Title: GFP-USP7 interactome versus GFP alone in human K562 cells

USP7 is a ubiquitin-specific protease that removes ubiquitin from many substrates, including MDM2, and is a candidate drug target in leukemia. GFP-tagged USP7 or GFP alone was expressed in K562 leukemia cells and purified on anti-GFP beads. The purifications were compared to find proteins that specifically co-purify with USP7.

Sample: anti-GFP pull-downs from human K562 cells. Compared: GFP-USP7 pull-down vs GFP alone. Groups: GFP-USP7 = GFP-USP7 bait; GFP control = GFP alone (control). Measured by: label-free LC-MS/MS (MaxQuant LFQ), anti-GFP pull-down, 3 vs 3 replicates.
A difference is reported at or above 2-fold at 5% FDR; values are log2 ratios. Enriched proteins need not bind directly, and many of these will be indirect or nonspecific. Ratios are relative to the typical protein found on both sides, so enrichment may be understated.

Of 409 proteins tested, 137 were enriched.

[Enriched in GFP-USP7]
DNMT1: +13.6; USP7: +12.6; BCOR: +11.5; RAD50: +10.3; TRIP12: +8.8; KDM2B: +8.7; TMPO: +8.3; NOP58: +7.0; MKI67: +6.2; NPM1: +6.2; XRCC5: +6.1; RSL1D1: +5.9; FBL: +5.3; DDX21: +5.2; H3C15/H3-4/H3-3A/…: +4.9; H4C1: +4.8; H2AC14/H2AC12/H2AJ/…: +4.4; HNRNPR: +4.4; H2BC13/H2BC14/H2BC15/…: +4.3; NUMA1: +4.1; HNRNPU: +3.8; RPS18: +3.7; DDX18: +3.5; VIM: +3.4.
RPS4X: +3.4; ILF3: +3.3; ELAVL1: +3.2; RPS3A: +3.2; WDR36: +3.1; LYAR: +3.0; TOP2A: +2.9; WDR3: +2.8; HSP90AB1: +2.7; RBMX/RBMXL1: +2.6; ILF2: +2.5; RPS13: +2.5; RPL31: +2.4; HNRNPA3: +2.1; KIF23: +2.0; EXOSC10: +2.0; TBL3: +2.0; NCL: +2.0; RPS23: +1.9; HSD17B4: +1.7; RPL30: +1.5; PRPF19: +1.5; H1-2/H1-4: +1.3; ERCC3: +1.2.
PRKDC: +1.2.

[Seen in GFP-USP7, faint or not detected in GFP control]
DHX40: 3/3 replicates; SCML2: 3/3 replicates; FBXO38: 3/3 replicates; MDC1: 3/3 replicates; BCORL1: 3/3 replicates; NBN: 3/3 replicates; ARB2A: 3/3 replicates; GMPS: 3/3 replicates.
MRE11: 3/3 replicates; DDX24: 3/3 replicates; PCGF1: 3/3 replicates; RING1: 3/3 replicates; POLR1A: 3/3 replicates; RPL4: 3/3 replicates; LIG3: 3/3 replicates; RPL3: 3/3 replicates.
RPLP0/RPLP0P6: 3/3 replicates; RPL10A: 3/3 replicates; RPL7A: 3/3 replicates; RNF169: 3/3 replicates; PDCD11: 3/3 replicates; RPL5: 3/3 replicates; MGA: 3/3 replicates; PABPC1: 3/3 replicates.
RPL7: 3/3 replicates; NUP210: 3/3 replicates; RNF2: 3/3 replicates; RPL27: 3/3 replicates; POLR1B: 3/3 replicates; RPL18A: 3/3 replicates; RPL12: 3/3 replicates; RPL10: 3/3 replicates.
HNRNPC: 3/3 replicates; AFF4: 3/3 replicates; SKP1: 3/3 replicates; TCOF1: 3/3 replicates; SUPT16H: 3/3 replicates; WDR18: 3/3 replicates; CDK9: 3/3 replicates; RPSA: 3/3 replicates.
RPL15: 3/3 replicates; RPL23A: 3/3 replicates; NHP2: 3/3 replicates; RPL14: 3/3 replicates; RPS11: 3/3 replicates; DDX39B: 3/3 replicates; BRIX1: 3/3 replicates; RPL18: 3/3 replicates.
GAR1: 3/3 replicates; URB1: 3/3 replicates; RPS2: 3/3 replicates; RPL17: 3/3 replicates; RPS6: 3/3 replicates; SSRP1: 3/3 replicates; POLR1E: 3/3 replicates; PELP1: 3/3 replicates.
RPL6: 3/3 replicates; RPL13: 3/3 replicates; DDX50: 3/3 replicates; RPL27A: 3/3 replicates; RPL21: 3/3 replicates; RPS14: 3/3 replicates; HP1BP3: 3/3 replicates; SNU13: 3/3 replicates.
CBX8: 3/3 replicates; POLR1G: 3/3 replicates; RPL35A: 3/3 replicates; RPL26L1/RPL26: 3/3 replicates; LAS1L: 3/3 replicates; RPL28: 3/3 replicates; RYBP: 3/3 replicates; CEBPZ: 3/3 replicates.
WDR5: 3/3 replicates; URB2: 3/3 replicates; SSBP1: 3/3 replicates; NMNAT1: 3/3 replicates; IGF2BP1: 3/3 replicates; ZNF207: 3/3 replicates; POLR1C: 3/3 replicates; PCGF6: 3/3 replicates.
RPL9: 3/3 replicates; RPL24: 3/3 replicates; RPL32: 3/3 replicates; AFF1: 3/3 replicates; RPL29: 3/3 replicates; DAXX: 3/3 replicates; PABPN1: 3/3 replicates; COIL: 3/3 replicates.

DNMT1 and TRIP12, both established USP7 partners, are among the most enriched proteins. PRC1.1 components (KDM2B, BCOR, BCORL1, PCGF1, RING1) were captured, as were SCML2 and the MRE11–RAD50–NBN DNA-repair complex. Histones, nucleolar proteins and ribosomal proteins are also enriched and may partly reflect nonspecific binding of abundant nuclear material.